== Homoaconitase, mitochondrial (lys2) in Schizosaccharomyces pombe ==

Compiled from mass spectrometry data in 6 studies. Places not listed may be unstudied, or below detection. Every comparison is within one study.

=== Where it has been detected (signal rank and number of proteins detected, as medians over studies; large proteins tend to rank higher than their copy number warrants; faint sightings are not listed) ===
cultured cells	no. 350 of 1800 (4 studies, 150 to 390)

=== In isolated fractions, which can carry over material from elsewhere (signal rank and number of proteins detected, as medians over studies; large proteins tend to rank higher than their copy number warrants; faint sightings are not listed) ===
cultured cells, culture medium	no. 550 of 2800 (1 study)

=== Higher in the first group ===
culture medium of Schizosaccharomyces pombe cells grown in defined synthetic medium for 12 h; phosphate starvation for 12 h vs phosphate-replete medium: 1.9x (n=3)

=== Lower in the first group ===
Schizosaccharomyces pombe whole-cell lysates; phosphate-free medium for 8 h vs before starvation: 1.4x
Schizosaccharomyces pombe whole-cell lysates; phosphate-free medium for 12 h vs before starvation: 1.4x
Schizosaccharomyces pombe whole-cell lysates; phosphate-free medium for 24 h vs before starvation: 1.4x